# Os08g0559600, dihydroxy-acid dehydratase in Oryza sativa [Q6YZH8]

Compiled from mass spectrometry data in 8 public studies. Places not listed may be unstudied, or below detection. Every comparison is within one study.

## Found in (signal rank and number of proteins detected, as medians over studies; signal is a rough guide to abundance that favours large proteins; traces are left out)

seed | rank 590 of 6000 (1 study)
seedling | rank 580 of 4200 (1 study)
leaf | rank 980 of 7700 (4 studies, 380 to 1600)
shoot (Oryza sativa with Rhizoctonia solani) | rank 740 of 4300 (1 study)
shoot | rank 800 of 4300 (1 study)
cultured cells | rank 890 of 1900 (1 study)

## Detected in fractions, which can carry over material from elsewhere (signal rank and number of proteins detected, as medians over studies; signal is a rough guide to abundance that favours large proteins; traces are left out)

mature grain, starch granules | rank 320 of 1200 (1 study)